== Lmod3, Leiomodin-3, Mus musculus [E9QA62] ==

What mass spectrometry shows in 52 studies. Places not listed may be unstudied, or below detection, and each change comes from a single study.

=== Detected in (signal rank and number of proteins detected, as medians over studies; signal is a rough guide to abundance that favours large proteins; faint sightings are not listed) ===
  muscle-tendon junction | rank 430 of 3400 (1 study)
  diaphragm | rank 730 of 6100 (1 study)
  soleus muscle | rank 870 of 4500 (6 studies, 540 to 1500)
  skeletal muscle fibers | rank 430 of 1000 (2 studies, 350 to 510)
  muscle | rank 840 of 3500 (1 study)
  C2C12 myotubes | rank 1100 of 3600 (3 studies, 780 to 2200)
  extensor digitorum longus muscle | rank 1200 of 3400 (2 studies, 1100 to 1300)
  quadriceps muscle | rank 1300 of 4000 (3 studies, 1200 to 1800)
  skeletal muscle | rank 1300 of 3700 (12 studies, middle half 1100 to 1700)
  tibialis anterior muscle | rank 1300 of 3000 (1 study)
  heart left ventricle | rank 1800 of 5100 (1 study)
  flexor digitorum brevis muscle | rank 1100 of 1700 (1 study)
  tendon | rank 1600 of 3600 (1 study)
  gastrocnemius muscle | rank 1600 of 3400 (5 studies, 650 to 2100)
  heart | rank 2600 of 4800 (13 studies, middle half 1700 to 2900)
  muscle stem cells | rank 3200 of 6900 (1 study)
  left ventricle | rank 2900 of 4800 (3 studies, 2000 to 3500)
  right ventricle | rank 3000 of 4900 (3 studies, 2100 to 3000)

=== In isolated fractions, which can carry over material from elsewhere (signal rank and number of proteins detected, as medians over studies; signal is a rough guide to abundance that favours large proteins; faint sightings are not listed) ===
  skeletal muscle, insoluble fraction | rank 400 of 1800 (1 study)

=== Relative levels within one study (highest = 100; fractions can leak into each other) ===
  skeletal muscle 100, heart 39

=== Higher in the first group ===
  4 weeks vs 1 week of age [brain of C57BL/6J mice]: 3x (n=9)
  4 weeks vs 1 week of age [kidney of C57BL/6J mice]: 2.1x (n=10)
  zileuton vs vehicle gel, both with imiquimod [back skin of adult mice]: 1.5x (n=6)

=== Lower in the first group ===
  T-cadherin siRNA vs control siRNA [C2C12 mouse myotubes]: 1.9x (n=4)
  geriatric vs young, both with control GFP adenovirus [muscle stem cells from geriatric mice, cultured for 72 h vs muscle stem cells from young mice, cultured for 72 h]: 10x (n=3)
  heterozygous Chchd10 mutant knock-in vs wild type [heart tissue of mice]: 1.5x (n=4)
  AAV wild-type Rbm20 vs PBS, in wild-type mice [hearts of mice]: 1.3x (n=4)
  p300/CBP double knockout (day 3) vs wild type [tibialis anterior skeletal muscle of adult mice]: 1.6x (n=3)
  p300/CBP double knockout (day 5) vs wild type [tibialis anterior skeletal muscle of adult mice]: 2.2x (n=3)

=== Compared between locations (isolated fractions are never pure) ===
  right atrium vs right ventricle [heart tissue of mice]: 3.1x lower (n=3)
  type IIx vs type I fibers [myosin-heavy-chain-immunolabeled, laser-microdissected skeletal muscle fibers from soleus and tibialis anterior of wild-type mice]: 4.4x lower (n=13)
  tendon vs central muscle [soleus muscle of mice, dissected into parts]: 6.1x lower (n=4)
  tendon vs muscle-tendon junction [soleus muscle of mice, dissected into parts]: 4.3x lower (n=4)